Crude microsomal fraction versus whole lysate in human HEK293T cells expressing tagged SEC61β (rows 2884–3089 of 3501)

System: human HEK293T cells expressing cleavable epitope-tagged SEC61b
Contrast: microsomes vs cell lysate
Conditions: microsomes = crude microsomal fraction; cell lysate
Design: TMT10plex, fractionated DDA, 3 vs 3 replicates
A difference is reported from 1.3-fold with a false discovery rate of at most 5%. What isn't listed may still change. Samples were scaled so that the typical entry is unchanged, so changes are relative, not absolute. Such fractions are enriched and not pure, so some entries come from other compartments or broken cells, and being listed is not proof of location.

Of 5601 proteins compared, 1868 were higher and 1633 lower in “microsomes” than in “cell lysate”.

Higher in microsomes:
DCTN5 (Dynactin subunit 5) — 1.6×, 3/3 agree, q=0.01
RAB43 (Ras-related protein Rab-43) — 1.6×, 3/3 agree, q=0.02
NCLN (BOS complex subunit NCLN) — 1.6×, 3/3 agree, q=0.01
DMD (Dystrophin) — 1.6×, 3/3 agree, q=0.004
BLZF1 (Golgin-45) — 1.6×, 3/3 agree, q=0.01
PEX10 (Peroxisome biogenesis factor 10) — 1.6×, 3/3 agree, q=0.008
COMT (Catechol O-methyltransferase) — 1.6×, 3/3 agree, q=0.006
AFG2A (ATPase family gene 2 protein homolog A) — 1.6×, 3/3 agree, q=0.004
SEC11C (Signal peptidase complex catalytic subunit SEC11C) — 1.6×, 3/3 agree, q=0.04
CLK1 (Dual specificity protein kinase CLK1) — 1.6×, 3/3 agree, q=0.05
IGSF3 (Immunoglobulin superfamily member 3) — 1.6×, 3/3 agree, q=0.03
PPP1R9A (Neurabin-1) — 1.6×, 3/3 agree, q=0.003
QPCTL (Glutaminyl-peptide cyclotransferase-like protein) — 1.6×, 3/3 agree, q=0.006
DHCR7 (7-dehydrocholesterol reductase) — 1.6×, 3/3 agree, q=0.01
DHX57 (Putative ATP-dependent RNA helicase DHX57) — 1.6×, 3/3 agree, q=0.01
N4BP2 (NEDD4-binding protein 2) — 1.6×, 3/3 agree, q=0.004
DNAJB2 (DnaJ homolog subfamily B member 2) — 1.6×, 3/3 agree, q=0.02
ABHD16A (Phosphatidylserine lipase ABHD16A) — 1.6×, 3/3 agree, q=0.007
RAB23 (Ras-related protein Rab-23) — 1.6×, 3/3 agree, q=0.02
PCDHGA11 (Protocadherin gamma-A11) — 1.6×, 3/3 agree, q=0.006
DCAKD (Dephospho-CoA kinase domain-containing protein) — 1.6×, 3/3 agree, q=0.02
HEXB (Beta-hexosaminidase subunit beta) — 1.6×, 3/3 agree, q=0.002
STXBP1 (Syntaxin-binding protein 1) — 1.6×, 3/3 agree, q=0.002
HNRNPF (Heterogeneous nuclear ribonucleoprotein F) — 1.6×, 3/3 agree, q=0.02
SLC9A1 (Sodium/hydrogen exchanger 1) — 1.6×, 3/3 agree, q=0.008
RALB (Ras-related protein Ral-B) — 1.6×, 3/3 agree, q=0.04
PRAF2 (PRA1 family protein 2) — 1.6×, 3/3 agree, q=0.005
RAB27A (Ras-related protein Rab-27A) — 1.6×, 3/3 agree, q=0.007
PTPRJ (Receptor-type tyrosine-protein phosphatase eta) — 1.6×, 3/3 agree, q=0.004
LSR (Lipolysis-stimulated lipoprotein receptor) — 1.6×, 3/3 agree, q=0.02
DSC2 (Desmocollin-2) — 1.6×, 3/3 agree, q=0.01
BORCS6 (BLOC-1-related complex subunit 6) — 1.6×, 3/3 agree, q=0.006
DHX9 (ATP-dependent RNA helicase A) — 1.6×, 3/3 agree, q=0.02
TOLLIP (Toll-interacting protein) — 1.6×, 3/3 agree, q=0.02
ALG8 (Dolichyl pyrophosphate Glc1Man9GlcNAc2 alpha-1,3-glucosyltransferase) — 1.6×, 3/3 agree, q=0.006
ZNF136 (Zinc finger protein 136) — 1.6×, 3/3 agree, q=0.009
SNAPC4 (snRNA-activating protein complex subunit 4) — 1.6×, 3/3 agree, q=0.005
MYO1C (Unconventional myosin-Ic) — 1.6×, 3/3 agree, q=0.01
ATP1B1 (Sodium/potassium-transporting ATPase subunit beta-1) — 1.6×, 3/3 agree, q=0.005
TMEM106C (Transmembrane protein 106C) — 1.6×, 3/3 agree, q=0.02
CCNK (Cyclin-K) — 1.6×, 3/3 agree, q=0.02
ATP6AP2 (Renin receptor) — 1.6×, 3/3 agree, q=0.005
MET (Hepatocyte growth factor receptor) — 1.6×, 3/3 agree, q=0.006
TBL2 (Transducin beta-like protein 2) — 1.6×, 3/3 agree, q=0.02
UBE3C (Ubiquitin-protein ligase E3C) — 1.6×, 3/3 agree, q=0.01
UBIAD1 (UbiA prenyltransferase domain-containing protein 1) — 1.6×, 3/3 agree, q=0.005
CCT2 (T-complex protein 1 subunit beta) — 1.6×, 3/3 agree, q=0.02
NSD1 (Histone-lysine N-methyltransferase, H3 lysine-36 specific) — 1.6×, 3/3 agree, q=0.02
ZNF3 (Zinc finger protein 3) — 1.6×, 3/3 agree, q=0.04
GPAA1 (GPI-anchor transamidase component GPAA1) — 1.6×, 3/3 agree, q=0.009
RAB33B (Ras-related protein Rab-33B) — 1.6×, 3/3 agree, q=0.01
ICE2 (Little elongation complex subunit 2) — 1.6×, 3/3 agree, q=0.02
EEF1E1 (Eukaryotic translation elongation factor 1 epsilon-1) — 1.6×, 3/3 agree, q=0.006
LRRC8A (Volume-regulated anion channel subunit LRRC8A) — 1.6×, 3/3 agree, q=0.005
ZNF346 (Zinc finger protein 346) — 1.6×, 3/3 agree, q=0.01
CACNA2D1 (Voltage-dependent calcium channel subunit alpha-2/delta-1) — 1.6×, 3/3 agree, q=0.02
GBA1 (Lysosomal acid glucosylceramidase) — 1.6×, 3/3 agree, q=0.003
SMOC1 (SPARC-related modular calcium-binding protein 1) — 1.6×, 3/3 agree, q=0.01
DZIP3 (E3 ubiquitin-protein ligase DZIP3) — 1.6×, 3/3 agree, q=0.04
TMEM214 (Transmembrane protein 214) — 1.6×, 3/3 agree, q=0.04
FBXO11 (F-box only protein 11) — 1.6×, 3/3 agree, q=0.01
PSMA1 (Proteasome subunit alpha type-1) — 1.6×, 3/3 agree, q=0.02
NPTN (Neuroplastin) — 1.6×, 3/3 agree, q=0.01
RBFOX2 (RNA binding protein fox-1 homolog 2) — 1.6×, 3/3 agree, q=0.03
MIS12 (Protein MIS12 homolog) — 1.6×, 3/3 agree, q=0.02
VRK2 (Serine/threonine-protein kinase VRK2) — 1.6×, 3/3 agree, q=0.02
SNRPA1 (U2 small nuclear ribonucleoprotein A') — 1.6×, 3/3 agree, q=0.01
RPP40 (Ribonuclease P protein subunit p40) — 1.6×, 3/3 agree, q=0.02
TMED2 (Transmembrane emp24 domain-containing protein 2) — 1.6×, 3/3 agree, q=0.01
ATP6V1F (V-type proton ATPase subunit F) — 1.6×, 3/3 agree, q=0.01
CSTF2 (Cleavage stimulation factor subunit 2) — 1.6×, 3/3 agree, q=0.04
GARRE1 (Granule associated Rac and RHOG effector protein 1) — 1.6×, 3/3 agree, q=0.02
INPP5A (Inositol polyphosphate-5-phosphatase A) — 1.6×, 3/3 agree, q=0.04
DLGAP4 (Disks large-associated protein 4) — 1.6×, 3/3 agree, q=0.01
NAAA (N-acylethanolamine-hydrolyzing acid amidase) — 1.6×, 3/3 agree, q=0.01
GRK6 (G protein-coupled receptor kinase 6) — 1.6×, 3/3 agree, q=0.02
RANBP10 (Ran-binding protein 10) — 1.6×, 3/3 agree, q=0.005
SLC39A14 (Metal cation symporter ZIP14) — 1.6×, 3/3 agree, q=0.02
ZNF106 (Zinc finger protein 106) — 1.6×, 3/3 agree, q=0.03
UGGT2 (UDP-glucose:glycoprotein glucosyltransferase 2) — 1.6×, 3/3 agree, q=0.004
CEP95 (Centrosomal protein of 95 kDa) — 1.6×, 3/3 agree, q=0.01
TESC (Calcineurin B homologous protein 3) — 1.6×, 3/3 agree, q=0.02
RAB34 (Ras-related protein Rab-34) — 1.6×, 3/3 agree, q=0.01
OSBPL5 (Oxysterol-binding protein-related protein 5) — 1.6×, 3/3 agree, q=0.002
MERTK (Tyrosine-protein kinase Mer) — 1.5×, 3/3 agree, q=0.02
PSMB1 (Proteasome subunit beta type-1) — 1.5×, 3/3 agree, q=0.01
ENPP1 (Ectonucleotide pyrophosphatase/phosphodiesterase family member 1) — 1.5×, 3/3 agree, q=0.02
TTC7B (Tetratricopeptide repeat protein 7B) — 1.5×, 3/3 agree, q=0.02
TCP1 (T-complex protein 1 subunit alpha) — 1.5×, 3/3 agree, q=0.02
PSMB5 (Proteasome subunit beta type-5) — 1.5×, 3/3 agree, q=0.02
RTEL1 (Regulator of telomere elongation helicase 1) — 1.5×, 3/3 agree, q=0.008
PIGK (GPI-anchor transamidase) — 1.5×, 3/3 agree, q=0.02
DDX6 (Probable ATP-dependent RNA helicase DDX6) — 1.5×, 3/3 agree, q=0.006
RAB39B (Ras-related protein Rab-39B) — 1.5×, 3/3 agree, q=0.007
RRAS2 (Ras-related protein R-Ras2) — 1.5×, 3/3 agree, q=0.03
EMC3 (ER membrane protein complex subunit 3) — 1.5×, 3/3 agree, q=0.01
RAP2B (Ras-related protein Rap-2b) — 1.5×, 3/3 agree, q=0.007
TMEM192 (Transmembrane protein 192) — 1.5×, 3/3 agree, q=0.02
NOTCH3 (Neurogenic locus notch homolog protein 3) — 1.5×, 3/3 agree, q=0.007
GORASP2 (Golgi reassembly-stacking protein 2) — 1.5×, 3/3 agree, q=0.005
CEP97 (Centrosomal protein of 97 kDa) — 1.5×, 3/3 agree, q=0.01
PLEKHG3 (Pleckstrin homology domain-containing family G member 3) — 1.5×, 3/3 agree, q=0.03
PTPRU (Receptor-type tyrosine-protein phosphatase U) — 1.5×, 3/3 agree, q=0.01

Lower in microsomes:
PRMT3 (Protein arginine N-methyltransferase 3) — 1.4×, 3/3 agree, q=0.02
TBC1D9B (TBC1 domain family member 9B) — 1.4×, 3/3 agree, q=0.008
SLAIN1 (SLAIN motif-containing protein 1) — 1.4×, 3/3 agree, q=0.007
ERCC3 (General transcription and DNA repair factor IIH helicase/translocase subunit XPB) — 1.4×, 3/3 agree, q=0.03
PHGDH (D-3-phosphoglycerate dehydrogenase) — 1.4×, 3/3 agree, q=0.05
WASHC4 (WASH complex subunit 4) — 1.4×, 3/3 agree, q=0.009
METTL2B (tRNA N(3)-cytidine methyltransferase METTL2B) — 1.4×, 3/3 agree, q=0.009
THG1L (Probable tRNA(His) guanylyltransferase) — 1.4×, 3/3 agree, q=0.01
POLE (DNA polymerase epsilon catalytic subunit A) — 1.4×, 3/3 agree, q=0.03
SEPTIN2 (Septin-2) — 1.4×, 3/3 agree, q=0.02
COX4I1 (Cytochrome c oxidase subunit 4 isoform 1, mitochondrial) — 1.4×, 3/3 agree, q=0.03
GMPS (GMP synthase [glutamine-hydrolyzing]) — 1.4×, 3/3 agree, q=0.04
PPP5C (Serine/threonine-protein phosphatase 5) — 1.4×, 3/3 agree, q=0.05
STK4 (Serine/threonine-protein kinase 4) — 1.4×, 3/3 agree, q=0.009
LANCL2 (LanC-like protein 2) — 1.4×, 3/3 agree, q=0.03
MYH16 (Putative uncharacterized protein MYH16) — 1.4×, 3/3 agree, q=0.01
SESTD1 (SEC14 domain and spectrin repeat-containing protein 1) — 1.4×, 3/3 agree, q=0.009
ARHGAP21 (Rho GTPase-activating protein 21) — 1.4×, 3/3 agree, q=0.006
RNASEH2B (Ribonuclease H2 subunit B) — 1.4×, 3/3 agree, q=0.01
SURF1 (Surfeit locus protein 1) — 1.4×, 3/3 agree, q=0.04
CGNL1 (Cingulin-like protein 1) — 1.4×, 3/3 agree, q=0.01
PMM2 (Phosphomannomutase 2) — 1.4×, 3/3 agree, q=0.02
AAMP (Angio-associated migratory cell protein) — 1.4×, 3/3 agree, q=0.01
ARFGAP3 (ADP-ribosylation factor GTPase-activating protein 3) — 1.4×, 3/3 agree, q=0.02
ERCC2 (General transcription and DNA repair factor IIH helicase subunit XPD) — 1.4×, 3/3 agree, q=0.01
ORC2 (Origin recognition complex subunit 2) — 1.4×, 3/3 agree, q=0.02
KIF20B (Kinesin-like protein KIF20B) — 1.4×, 3/3 agree, q=0.04
PPP6R1 (Serine/threonine-protein phosphatase 6 regulatory subunit 1) — 1.4×, 3/3 agree, q=0.007
CES2 (Cocaine esterase) — 1.4×, 3/3 agree, q=0.02
EML4 (Echinoderm microtubule-associated protein-like 4) — 1.4×, 3/3 agree, q=0.02
AKR1A1 (Aldo-keto reductase family 1 member A1) — 1.4×, 3/3 agree, q=0.02
DTD1 (D-aminoacyl-tRNA deacylase 1) — 1.4×, 3/3 agree, q=0.005
STK26 (Serine/threonine-protein kinase 26) — 1.4×, 3/3 agree, q=0.01
FAM50A (Protein FAM50A) — 1.4×, 3/3 agree, q=0.01
SEPTIN8 (Septin-8) — 1.4×, 3/3 agree, q=0.03
VCAN (Versican core protein) — 1.4×, 3/3 agree, q=0.03
KPNB1 (Importin subunit beta-1) — 1.4×, 3/3 agree, q=0.04
DHODH (Dihydroorotate dehydrogenase (quinone), mitochondrial) — 1.4×, 3/3 agree, q=0.01
IRGQ (Immunity-related GTPase family Q protein) — 1.4×, 3/3 agree, q=0.04
DRG1 (Developmentally-regulated GTP-binding protein 1) — 1.4×, 3/3 agree, q=0.009
NFKBIL1 (NF-kappa-B inhibitor-like protein 1) — 1.4×, 3/3 agree, q=0.02
DUS2 (tRNA-dihydrouridine(20) synthase [NAD(P)+]-like) — 1.4×, 3/3 agree, q=0.009
POLA2 (DNA polymerase alpha subunit B) — 1.4×, 3/3 agree, q=0.009
PUS3 (tRNA pseudouridine(38/39) synthase) — 1.4×, 3/3 agree, q=0.02
SERPINB1 (Leukocyte elastase inhibitor) — 1.4×, 3/3 agree, q=0.05
ADD2 (Beta-adducin) — 1.4×, 3/3 agree, q=0.03
DNM1 (Dynamin-1) — 1.4×, 3/3 agree, q=0.01
ZFYVE16 (Zinc finger FYVE domain-containing protein 16) — 1.4×, 3/3 agree, q=0.02
EIF4A2 (Eukaryotic initiation factor 4A-II) — 1.4×, 3/3 agree, q=0.04
MAPK12 (Mitogen-activated protein kinase 12) — 1.4×, 3/3 agree, q=0.04
BUB3 (Mitotic checkpoint protein BUB3) — 1.4×, 3/3 agree, q=0.03
KDM3B (Lysine-specific demethylase 3B) — 1.4×, 3/3 agree, q=0.02
SEPTIN9 (Septin-9) — 1.4×, 3/3 agree, q=0.02
GSR (Glutathione reductase, mitochondrial) — 1.4×, 3/3 agree, q=0.01
DPH6 (Diphthine--ammonia ligase) — 1.4×, 3/3 agree, q=0.04
MCM4 (DNA replication licensing factor MCM4) — 1.4×, 3/3 agree, q=0.04
PPP1R13B (Apoptosis-stimulating of p53 protein 1) — 1.4×, 3/3 agree, q=0.01
EIF2S1 (Eukaryotic translation initiation factor 2 subunit 1) — 1.4×, 3/3 agree, q=0.03
NTHL1 (Endonuclease III-like protein 1) — 1.4×, 3/3 agree, q=0.01
DNMBP (Dynamin-binding protein) — 1.4×, 3/3 agree, q=0.03
UBA3 (NEDD8-activating enzyme E1 catalytic subunit) — 1.4×, 3/3 agree, q=0.04
HNRNPLL (Heterogeneous nuclear ribonucleoprotein L-like) — 1.4×, 3/3 agree, q=0.04
TP53RK (EKC/KEOPS complex subunit TP53RK) — 1.4×, 3/3 agree, q=0.04
BAG5 (BAG family molecular chaperone regulator 5) — 1.4×, 3/3 agree, q=0.02
CCDC186 (Coiled-coil domain-containing protein 186) — 1.4×, 3/3 agree, q=0.01
MRPL20 (Large ribosomal subunit protein bL20m) — 1.4×, 3/3 agree, q=0.04
TBC1D5 (TBC1 domain family member 5) — 1.4×, 3/3 agree, q=0.02
NDUFAF2 (NADH dehydrogenase [ubiquinone] 1 alpha subcomplex assembly factor 2) — 1.4×, 3/3 agree, q=0.03
UCK2 (Uridine-cytidine kinase 2) — 1.4×, 3/3 agree, q=0.02
KBTBD7 (Kelch repeat and BTB domain-containing protein 7) — 1.4×, 3/3 agree, q=0.01
SRCAP (Helicase SRCAP) — 1.4×, 3/3 agree, q=0.008
TBCE (Tubulin-specific chaperone E) — 1.4×, 3/3 agree, q=0.02
COG6 (Conserved oligomeric Golgi complex subunit 6) — 1.4×, 3/3 agree, q=0.03
NAMPT (Nicotinamide phosphoribosyltransferase) — 1.4×, 3/3 agree, q=0.02
SHC1 (SHC-transforming protein 1) — 1.4×, 3/3 agree, q=0.01
RAD23A (UV excision repair protein RAD23 homolog A) — 1.4×, 3/3 agree, q=0.03
MAD2L1 (Mitotic spindle assembly checkpoint protein MAD2A) — 1.4×, 3/3 agree, q=0.05
SBDS (Ribosome maturation protein SBDS) — 1.4×, 3/3 agree, q=0.05
RTF2 (Replication termination factor 2) — 1.4×, 3/3 agree, q=0.01
IFT27 (Intraflagellar transport protein 27 homolog) — 1.4×, 3/3 agree, q=0.03
ELOC (Elongin-C) — 1.4×, 3/3 agree, q=0.02
ABL1 (Tyrosine-protein kinase ABL1) — 1.4×, 3/3 agree, q=0.03
COMMD9 (COMM domain-containing protein 9) — 1.4×, 3/3 agree, q=0.02
CWF19L1 (CWF19-like protein 1) — 1.4×, 3/3 agree, q=0.02
KBTBD4 (Kelch repeat and BTB domain-containing protein 4) — 1.4×, 3/3 agree, q=0.02
VPS39 (Vam6/Vps39-like protein) — 1.4×, 3/3 agree, q=0.02
DIS3 (Exosome complex exonuclease RRP44) — 1.4×, 3/3 agree, q=0.03
RPS6KA3 (Ribosomal protein S6 kinase alpha-3) — 1.4×, 3/3 agree, q=0.02
ANKMY2 (Ankyrin repeat and MYND domain-containing protein 2) — 1.4×, 3/3 agree, q=0.04
SACS (Sacsin) — 1.4×, 3/3 agree, q=0.02
SEPTIN11 (Septin-11) — 1.4×, 3/3 agree, q=0.04
TRIP10 (Cdc42-interacting protein 4) — 1.4×, 3/3 agree, q=0.03
RALGPS2 (Ras-specific guanine nucleotide-releasing factor RalGPS2) — 1.4×, 3/3 agree, q=0.03
PTAR1 (Protein prenyltransferase alpha subunit repeat-containing protein 1) — 1.3×, 3/3 agree, q=0.05
MAP2K1 (Dual specificity mitogen-activated protein kinase kinase 1) — 1.3×, 3/3 agree, q=0.02
CDK6 (Cyclin-dependent kinase 6) — 1.3×, 3/3 agree, q=0.03
CDK4 (Cyclin-dependent kinase 4) — 1.3×, 3/3 agree, q=0.03
CSNK2A2 (Casein kinase II subunit alpha') — 1.3×, 3/3 agree, q=0.02
TXLNG (Gamma-taxilin) — 1.3×, 3/3 agree, q=0.02
GSTCD (Glutathione S-transferase C-terminal domain-containing protein) — 1.3×, 3/3 agree, q=0.04
AGAP1 (Arf-GAP with GTPase, ANK repeat and PH domain-containing protein 1) — 1.3×, 3/3 agree, q=0.03
RALBP1 (RalA-binding protein 1) — 1.3×, 3/3 agree, q=0.01
CPSF2 (Cleavage and polyadenylation specificity factor subunit 2) — 1.3×, 3/3 agree, q=0.03